Semaphorin-like protein A39 (VACWR163) in Vaccinia virus

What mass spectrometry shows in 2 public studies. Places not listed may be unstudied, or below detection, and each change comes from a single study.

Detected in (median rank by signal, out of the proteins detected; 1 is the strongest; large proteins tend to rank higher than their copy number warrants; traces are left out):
• HFFF-TERT fibroblasts (Homo sapiens with Vaccinia virus) [rank 1200 of 7200 (1 study)]

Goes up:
• vaccinia virus 6 h vs 18 h mock [human HFFF-TERT fibroblasts]: 3.1× (n=3)
• vaccinia virus 8 h vs 18 h mock [human HFFF-TERT fibroblasts]: 11× (n=3)
• vaccinia virus 12 h vs 18 h mock [human HFFF-TERT fibroblasts]: 25× (n=3)
• vaccinia virus 18 h vs 18 h mock [human HFFF-TERT fibroblasts]: 53× (n=3)
• vvDD-IL15 vaccinia virus infection vs mock [human PANC-1 pancreatic carcinoma cells]: 6.1× (n=4)
• vvDD-IL2 vaccinia virus infection vs mock [human PANC-1 pancreatic carcinoma cells]: 5× (n=4)

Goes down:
• MG132 (from 2 h after infection) vs no MG132, in vaccinia virus infection at 12 h [human HFFF-TERT fibroblasts]: 4.6× (n=3)